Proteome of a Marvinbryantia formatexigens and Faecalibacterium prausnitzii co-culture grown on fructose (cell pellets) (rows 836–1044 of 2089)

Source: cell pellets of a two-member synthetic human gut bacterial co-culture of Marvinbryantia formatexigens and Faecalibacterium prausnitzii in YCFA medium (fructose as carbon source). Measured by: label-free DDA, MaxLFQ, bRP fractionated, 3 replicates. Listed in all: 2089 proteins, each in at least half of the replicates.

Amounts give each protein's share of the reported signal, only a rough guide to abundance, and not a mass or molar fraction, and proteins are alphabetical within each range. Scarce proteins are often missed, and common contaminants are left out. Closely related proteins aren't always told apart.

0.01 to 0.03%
id	protein	matched species
CS2B02G340300.1		
CS2D02G322900.1		
EET58109.1	glutamine-fructose-6-phosphate transaminase (isomerizing)	Marvinbryantia formatexigens
EET58268.1	aminotransferase, class I/II	Marvinbryantia formatexigens
EET58273.1	ABC transporter, solute-binding protein	Marvinbryantia formatexigens
EET58292.1	aspartate--ammonia ligase	Marvinbryantia formatexigens
EET58394.1	asparagine--tRNA ligase	Marvinbryantia formatexigens
EET58457.1	histidinol dehydrogenase	Marvinbryantia formatexigens
EET58477.1	putative esterase	Marvinbryantia formatexigens
EET58517.1	tyrosine--tRNA ligase	Marvinbryantia formatexigens
EET58554.1	GTP cyclohydrolase I	Marvinbryantia formatexigens
EET58623.1	ribosome maturation factor RimP family protein	Marvinbryantia formatexigens
EET58758.1	Hsp90 protein	Marvinbryantia formatexigens
EET58765.1	pyruvate kinase	Marvinbryantia formatexigens
EET58810.1	carbamoyl-phosphate synthase, small subunit	Marvinbryantia formatexigens
EET58811.1	carbamoyl-phosphate synthase, large subunit	Marvinbryantia formatexigens
EET58891.1	hypothetical protein BRYFOR_09180	Marvinbryantia formatexigens
EET58897.1	membrane protein insertase, YidC/Oxa1 family	Marvinbryantia formatexigens
EET58903.1	DNA polymerase III, beta subunit	Marvinbryantia formatexigens
EET58904.1	S4 domain protein	Marvinbryantia formatexigens
EET58930.1	putative chaperone protein DnaK	Marvinbryantia formatexigens
EET58938.1	hypothetical protein BRYFOR_09044	Marvinbryantia formatexigens
EET59159.1	D-ala D-ala ligase N-terminal domain protein	Marvinbryantia formatexigens
EET59262.1	cysteine desulfurase NifS	Marvinbryantia formatexigens
EET59384.1	citrate (Si)-synthase	Marvinbryantia formatexigens
EET59395.1	3-isopropylmalate dehydratase, large subunit	Marvinbryantia formatexigens
EET59402.1	EDD domain protein, DegV family	Marvinbryantia formatexigens
EET59512.1	hypothetical protein BRYFOR_08604	Marvinbryantia formatexigens
EET59513.1	peptide chain release factor 2	Marvinbryantia formatexigens
EET59529.1	SufB/sufD domain protein	Marvinbryantia formatexigens
EET59559.1	hypothetical protein BRYFOR_08415	Marvinbryantia formatexigens
EET59600.1	uracil phosphoribosyltransferase	Marvinbryantia formatexigens
EET59613.1	pyrimidine-nucleoside phosphorylase	Marvinbryantia formatexigens
EET59689.1	histidine triad domain protein	Marvinbryantia formatexigens
EET59790.1	putative L-ribulose-5-phosphate 4-epimerase	Marvinbryantia formatexigens
EET59847.1	LL-diaminopimelate aminotransferase	Marvinbryantia formatexigens
EET59876.1	orotidine 5'-phosphate decarboxylase	Marvinbryantia formatexigens
EET59893.1	phosphoribosylformylglycinamidine cyclo-ligase	Marvinbryantia formatexigens
EET59943.1	Hsp20/alpha crystallin family protein	Marvinbryantia formatexigens
EET60010.1	peptidase M16C associated, partial	Marvinbryantia formatexigens
EET60071.1	hypothetical protein BRYFOR_07922	Marvinbryantia formatexigens
EET60074.1	HPr(Ser) kinase/phosphatase	Marvinbryantia formatexigens
EET60075.1	ROK family protein	Marvinbryantia formatexigens
EET60111.1	ribosomal protein L29	Marvinbryantia formatexigens
EET60193.1	chaperone protein DnaJ	Marvinbryantia formatexigens
EET60214.1	glutamate N-acetyltransferase/amino-acid acetyltransferase	Marvinbryantia formatexigens
EET60545.1	hypothetical protein BRYFOR_07362	Marvinbryantia formatexigens
EET60643.1	RNA polymerase sigma factor RpoD	Marvinbryantia formatexigens
EET60712.1	BMC domain protein	Marvinbryantia formatexigens
EET60719.1	alcohol dehydrogenase, iron-dependent	Marvinbryantia formatexigens
EET60915.1	ABC transporter, ATP-binding protein	Marvinbryantia formatexigens
EET60921.1	4-phosphoerythronate dehydrogenase	Marvinbryantia formatexigens
EET60952.1	YmdA/YtgF family protein	Marvinbryantia formatexigens
EET61007.1	putative CoA-substrate-specific enzyme activase	Marvinbryantia formatexigens
EET61010.1	3-isopropylmalate dehydrogenase	Marvinbryantia formatexigens
EET61019.1	glutamate--tRNA ligase	Marvinbryantia formatexigens
EET61026.1	tryptophan--tRNA ligase	Marvinbryantia formatexigens
EET61028.1	cysteine synthase A	Marvinbryantia formatexigens
EET61048.1	sporulation protein YtfJ	Marvinbryantia formatexigens
EET61111.1	nicotinate phosphoribosyltransferase	Marvinbryantia formatexigens
EET61115.1	putative endoribonuclease L-PSP	Marvinbryantia formatexigens
EET61221.1	ABC transporter, solute-binding protein	Marvinbryantia formatexigens
EET61380.1	GMP synthase (glutamine-hydrolyzing) domain protein	Marvinbryantia formatexigens
EET61397.1	thioredoxin	Marvinbryantia formatexigens
EET61436.1	GHMP kinase, N-terminal domain protein	Marvinbryantia formatexigens
EET61442.1	ABC transporter, substrate-binding protein, family 5	Marvinbryantia formatexigens
EET61444.1	ABC transporter, ATP-binding protein	Marvinbryantia formatexigens
EET61445.1	ABC transporter, ATP-binding protein	Marvinbryantia formatexigens
EET61563.1	hypothetical protein BRYFOR_06246	Marvinbryantia formatexigens
EET61569.1	hypothetical protein BRYFOR_06252	Marvinbryantia formatexigens
EET61591.1	glutamate-5-semialdehyde dehydrogenase	Marvinbryantia formatexigens
EET61596.1	hypothetical protein BRYFOR_06279	Marvinbryantia formatexigens
EET61704.1	signal recognition particle-docking protein FtsY	Marvinbryantia formatexigens
EET61753.1	N-acetylglucosamine-6-phosphate deacetylase	Marvinbryantia formatexigens
EET61782.1	hypothetical protein BRYFOR_05974	Marvinbryantia formatexigens
EET61874.1	hypothetical protein BRYFOR_06066	Marvinbryantia formatexigens
EET61926.1	ribosomal protein L35	Marvinbryantia formatexigens
EET61937.1	adenine phosphoribosyltransferase	Marvinbryantia formatexigens
EET61942.1	histidine--tRNA ligase	Marvinbryantia formatexigens
EET61945.1	efflux transporter, RND family, MFP subunit	Marvinbryantia formatexigens
EET61946.1	ABC transporter, ATP-binding protein	Marvinbryantia formatexigens
EET62059.1	hypothetical protein BRYFOR_05722	Marvinbryantia formatexigens
EET62220.1	dihydrodipicolinate reductase	Marvinbryantia formatexigens
EET62234.1	hypothetical protein BRYFOR_05898	Marvinbryantia formatexigens
EET62308.1	hypothetical protein BRYFOR_05341	Marvinbryantia formatexigens
EET62345.1	cobalt chelatase	Marvinbryantia formatexigens
EET62455.1	hypothetical protein BRYFOR_05490	Marvinbryantia formatexigens
EET62560.1	hypothetical protein BRYFOR_05595	Marvinbryantia formatexigens
EET62598.1	ATP synthase F1, epsilon subunit	Marvinbryantia formatexigens
EET62602.1	ATP synthase F1, delta subunit	Marvinbryantia formatexigens
EET62619.1	alpha-galactosidase	Marvinbryantia formatexigens
EET62621.1	glycosyl hydrolase family 32	Marvinbryantia formatexigens
EET62659.1	GroES-like protein	Marvinbryantia formatexigens
EET62673.1	beta-ketoacyl-acyl-carrier-protein synthase II	Marvinbryantia formatexigens
EET62750.1	HAD hydrolase, family IA, variant 1	Marvinbryantia formatexigens
EET62881.1	hypothetical protein BRYFOR_05232	Marvinbryantia formatexigens
EET62887.1	arginine--tRNA ligase	Marvinbryantia formatexigens
EET62892.1	signal peptidase I	Marvinbryantia formatexigens
EET62894.1	propanediol utilization protein PduL	Marvinbryantia formatexigens
EET62908.1	PT repeat protein	Marvinbryantia formatexigens
EET62922.1	UDP-N-acetylmuramate--L-alanine ligase	Marvinbryantia formatexigens
EET62924.1	glucose-1-phosphate adenylyltransferase	Marvinbryantia formatexigens
EET62926.1	putative glucose-1-phosphate adenylyltransferase, GlgD subunit	Marvinbryantia formatexigens
WP_005922676.1	hypothetical protein	Faecalibacterium prausnitzii
WP_005928440.1	3-dehydroquinate synthase	Faecalibacterium prausnitzii
WP_005928713.1	patatin-like phospholipase family protein	Faecalibacterium prausnitzii
WP_005928834.1	sugar transporter	Faecalibacterium prausnitzii
WP_005928840.1	sugar transporter	Faecalibacterium prausnitzii
WP_005928891.1	Metal-dependent protein hydrolase	Faecalibacterium prausnitzii
WP_005928911.1	alpha/beta hydrolase	Faecalibacterium prausnitzii
WP_005929188.1	HAD family hydrolase	Faecalibacterium prausnitzii
WP_005929193.1	TrkA family potassium uptake protein	Faecalibacterium prausnitzii
WP_005929195.1	TrkA family potassium uptake protein	Faecalibacterium prausnitzii
WP_005929222.1	AAA family ATPase	Faecalibacterium prausnitzii
WP_005929342.1	sigma-70 family RNA polymerase sigma factor	Faecalibacterium prausnitzii
WP_005929599.1	DUF3048 domain-containing protein	Faecalibacterium prausnitzii
WP_005929618.1	helix-turn-helix transcriptional regulator	Faecalibacterium prausnitzii
WP_005929737.1	hypothetical protein	Faecalibacterium prausnitzii
WP_005930048.1	UDP-N-acetylmuramoyl-L-alanyl-D-glutamate--2,6-diaminopimelate ligase	Faecalibacterium prausnitzii
WP_005930062.1	UDP-N-acetylmuramoyl-tripeptide--D-alanyl-D-alanine ligase	Faecalibacterium prausnitzii
WP_005930096.1	hypothetical protein	Faecalibacterium prausnitzii
WP_005930117.1	Cof-type HAD-IIB family hydrolase	Faecalibacterium prausnitzii
WP_005930233.1	membrane dipeptidase	Faecalibacterium prausnitzii
WP_005930273.1	ATP synthase F1 subunit delta	Faecalibacterium prausnitzii
WP_005930497.1	UDP-glucose--hexose-1-phosphate uridylyltransferase	Faecalibacterium prausnitzii
WP_005930988.1	Trk system potassium transporter TrkA	Faecalibacterium prausnitzii
WP_005931163.1	tRNA (adenosine(37)-N6)-threonylcarbamoyltransferase complex transferase subunit TsaD	Faecalibacterium prausnitzii
WP_005931188.1	preprotein translocase subunit SecE	Faecalibacterium prausnitzii
WP_005931300.1	zinc dependent phospholipase C family protein	Faecalibacterium prausnitzii
WP_005931309.1	DegV family protein	Faecalibacterium prausnitzii
WP_005931771.1	ABC transporter ATP-binding protein	Faecalibacterium prausnitzii
WP_005932117.1	class I SAM-dependent RNA methyltransferase	Faecalibacterium prausnitzii
WP_005932148.1	peptidase domain-containing ABC transporter	Faecalibacterium prausnitzii
WP_005932247.1	ABC transporter permease	Faecalibacterium prausnitzii
WP_005932267.1	NAD-dependent protein deacylase	Faecalibacterium prausnitzii
WP_005932291.1	diaminopimelate epimerase	Faecalibacterium prausnitzii
WP_005932603.1	ribonuclease R	Faecalibacterium prausnitzii
WP_005932642.1	esterase family protein	Faecalibacterium prausnitzii
WP_005932696.1	methionyl-tRNA formyltransferase	Faecalibacterium prausnitzii
WP_005932756.1	purine permease	Faecalibacterium prausnitzii
WP_005932760.1	2Fe-2S iron-sulfur cluster binding domain-containing protein	Faecalibacterium prausnitzii
WP_005932825.1	nicotinate phosphoribosyltransferase	Faecalibacterium prausnitzii
WP_005932961.1	carbohydrate ABC transporter substrate-binding protein	Faecalibacterium prausnitzii
WP_005933083.1	F0F1 ATP synthase subunit alpha	Faecalibacterium prausnitzii
WP_005933392.1	carbohydrate kinase family protein	Faecalibacterium prausnitzii
WP_005933440.1	MBL fold metallo-hydrolase	Faecalibacterium prausnitzii
WP_005933450.1	zinc-ribbon domain-containing protein	Faecalibacterium prausnitzii
WP_005933505.1	RICIN domain-containing protein	Faecalibacterium prausnitzii
WP_005933894.1	Mrp/NBP35 family ATP-binding protein	Faecalibacterium prausnitzii
WP_005933947.1		Faecalibacterium prausnitzii
WP_005934209.1	4-hydroxy-tetrahydrodipicolinate reductase	Faecalibacterium prausnitzii
WP_005934318.1	HPr(Ser) kinase/phosphatase	Faecalibacterium prausnitzii
WP_005934358.1	TIGR03960 family B12-binding radical SAM protein	Faecalibacterium prausnitzii
WP_005934385.1	YlbF family regulator	Faecalibacterium prausnitzii
WP_005934470.1	MBL fold metallo-hydrolase	Faecalibacterium prausnitzii
WP_005934487.1	class I SAM-dependent rRNA methyltransferase	Faecalibacterium prausnitzii
WP_005934518.1	uridine kinase	Faecalibacterium prausnitzii
WP_005934625.1	sugar O-acetyltransferase	Faecalibacterium prausnitzii
WP_005934708.1	diguanylate cyclase	Faecalibacterium prausnitzii
WP_005934719.1	RpiB/LacA/LacB family sugar-phosphate isomerase	Faecalibacterium prausnitzii
WP_005934762.1	type I restriction-modification system subunit M	Faecalibacterium prausnitzii
WP_005934840.1	hypothetical protein	Faecalibacterium prausnitzii
WP_005934856.1	glycosyltransferase family 2 protein	Faecalibacterium prausnitzii
WP_005934865.1	SAM-dependent methyltransferase	Faecalibacterium prausnitzii
WP_005934883.1	30S ribosomal protein S12 methylthiotransferase RimO	Faecalibacterium prausnitzii
WP_005934946.1	glycoside hydrolase family 28 protein	Faecalibacterium prausnitzii
WP_005934949.1	hypothetical protein	Faecalibacterium prausnitzii
WP_005935149.1	FMN-binding protein	Faecalibacterium prausnitzii
WP_005935151.1	electron transport complex subunit E	Faecalibacterium prausnitzii
WP_005935188.1	ABC transporter ATP-binding protein	Faecalibacterium prausnitzii
WP_005935200.1	folate family ECF transporter S component	Faecalibacterium prausnitzii
WP_005935208.1	23S rRNA (guanosine(2251)-2'-O)-methyltransferase RlmB	Faecalibacterium prausnitzii
WP_005935410.1	hypothetical protein	Faecalibacterium prausnitzii
WP_005935454.1	bifunctional metallophosphatase/5'-nucleotidase	Faecalibacterium prausnitzii
WP_005935606.1	Lrp/AsnC family transcriptional regulator	
WP_005935655.1	patatin family protein	Faecalibacterium prausnitzii
WP_005936154.1	FAD-dependent thymidylate synthase	Faecalibacterium prausnitzii
WP_005936462.1	Fe-S-containing hydro-lyase	Faecalibacterium prausnitzii
WP_005936465.1	fumarate hydratase	Faecalibacterium prausnitzii
WP_006858105.1	phosphoglycerate kinase	
WP_021907351.1	50S ribosomal protein L28	
WP_035393223.1	L-serine ammonia-lyase, iron-sulfur-dependent, subunit alpha	Faecalibacterium prausnitzii
WP_035393228.1	UDP-glucose 4-epimerase GalE	Faecalibacterium prausnitzii
WP_035393574.1	phosphate ABC transporter substrate-binding protein	Faecalibacterium prausnitzii
WP_035393589.1	bifunctional hydroxymethylpyrimidine kinase/phosphomethylpyrimidine kinase	Faecalibacterium prausnitzii
WP_035393693.1	peptidase M16	Faecalibacterium prausnitzii
WP_035393747.1	16S rRNA processing protein RimM	Faecalibacterium prausnitzii
WP_035393759.1	ATP-dependent zinc metalloprotease FtsH	Faecalibacterium prausnitzii
WP_035393789.1	PH domain-containing protein	Faecalibacterium prausnitzii
WP_035394028.1	thioether cross-link-forming SCIFF peptide maturase	Faecalibacterium prausnitzii
WP_035394061.1	sulfurtransferase-like selenium metabolism protein YedF	Faecalibacterium prausnitzii
WP_035394323.1	4-alpha-glucanotransferase	Faecalibacterium prausnitzii
WP_035394439.1	TlyA family RNA methyltransferase	Faecalibacterium prausnitzii
WP_035394621.1	molecular chaperone DnaJ	Faecalibacterium prausnitzii
WP_035394629.1	LysR family transcriptional regulator	Faecalibacterium prausnitzii
WP_035394822.1	InlB B-repeat-containing protein	Faecalibacterium prausnitzii
WP_035394994.1	hypothetical protein	Faecalibacterium prausnitzii
WP_035395062.1	metal-dependent transcriptional regulator	Faecalibacterium prausnitzii
WP_050762818.1	amino acid ABC transporter ATP-binding protein	Faecalibacterium prausnitzii
WP_097770595.1	amidophosphoribosyltransferase	Faecalibacterium prausnitzii
WP_097770603.1	PDZ domain-containing protein	Faecalibacterium prausnitzii
WP_099045440.1	BREX system P-loop protein BrxC	Faecalibacterium prausnitzii
WP_099357186.1	lipase	Faecalibacterium prausnitzii
WP_099357316.1	UDP-galactopyranose mutase	Faecalibacterium prausnitzii

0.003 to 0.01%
gene or accession	description	matched species
EET58802.1	UMP kinase	Marvinbryantia formatexigens
EET60820.1	xylulokinase	Marvinbryantia formatexigens
EET62201.1	GTP-binding protein TypA	Marvinbryantia formatexigens
EET62322.1	peptide chain release factor 1	Marvinbryantia formatexigens
WP_005930075.1	hypothetical protein	Faecalibacterium prausnitzii